**GRE2 – Gre2p, Candida albicans**

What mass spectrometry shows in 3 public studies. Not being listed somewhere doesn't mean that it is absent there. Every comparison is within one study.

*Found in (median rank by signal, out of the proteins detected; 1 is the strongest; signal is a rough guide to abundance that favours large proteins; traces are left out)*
cultured cells — rank 1600 of 3600 (3 studies, 1500 to 3000)

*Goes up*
Candida albicans SC5314 cells; Lee medium vs YNB minimal medium: 2.2-fold (n=4)
Candida albicans cells; gid4 deletion vs wild type, before copper stress: 2.5-fold (n=3)
Candida albicans cells; gid4 deletion vs wild type, 15 min copper stress: 2.1-fold (n=3)
Candida albicans cells; gid4 deletion vs wild type, 60 min copper stress: 2.2-fold (n=2)